**Dpck Dephospho-CoA kinase, Drosophila melanogaster [Q9VI57]**

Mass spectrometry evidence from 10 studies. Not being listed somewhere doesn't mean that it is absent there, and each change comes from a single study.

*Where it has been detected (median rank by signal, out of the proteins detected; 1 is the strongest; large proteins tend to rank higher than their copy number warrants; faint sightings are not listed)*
  larva  rank 2000 of 5100 (2 studies, 1500 to 2400)
  S2R+ cells  rank 2200 of 4200 (1 study)
  testis  rank 2600 of 5700 (1 study)
  prepupa  rank 2800 of 6900 (1 study)
  head  rank 3000 of 5800 (2 studies, 2700 to 3300)

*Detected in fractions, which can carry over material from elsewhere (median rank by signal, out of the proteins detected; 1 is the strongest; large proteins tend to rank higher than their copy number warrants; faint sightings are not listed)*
  embryo, nuclear matrix  rank 380 of 1300 (1 study)
  S2 cells, lipid droplets  rank 740 of 4100 (1 study)
  L2-4 cells, final pellet  rank 880 of 3300 (1 study)

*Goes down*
  P. entomophila infection (16 h) vs uninfected — dissected guts of adult female Drosophila melanogaster — 1.8x (n=5)